== HADHA (enoyl-CoA hydratase), Ictidomys tridecemlineatus ==

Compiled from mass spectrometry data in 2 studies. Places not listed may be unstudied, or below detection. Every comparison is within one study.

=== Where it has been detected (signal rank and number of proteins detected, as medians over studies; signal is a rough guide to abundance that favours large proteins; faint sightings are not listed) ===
- skeletal muscle fibers [no. 50 of 2600 (1 study)]

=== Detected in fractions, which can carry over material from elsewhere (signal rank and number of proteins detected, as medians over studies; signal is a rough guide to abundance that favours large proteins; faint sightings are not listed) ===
- heart, organelle-enriched fraction [no. 5 of 110 (1 study)]
- quadriceps muscle, organelle-enriched fraction [no. 16 of 78 (1 study)]